**seta (SET nuclear proto-oncogene a), Danio rerio**

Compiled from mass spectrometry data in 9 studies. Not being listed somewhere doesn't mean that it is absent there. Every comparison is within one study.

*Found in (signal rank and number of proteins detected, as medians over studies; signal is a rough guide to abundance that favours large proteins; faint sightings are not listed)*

endothelial cells; no. 66 of 2000 (1 study)
larval trunk; no. 750 of 6800 (1 study)
eye; no. 500 of 2700 (1 study)
heart; no. 410 of 1200 (1 study)
liver; no. 1200 of 5200 (1 study)
PAC2 cells; no. 1700 of 6400 (1 study)
ventricle; no. 1500 of 5000 (1 study)
atrium; no. 1600 of 5300 (1 study)
embryo; no. 1000 of 1500 (1 study)
sperm; no. 2900 of 4700 (1 study)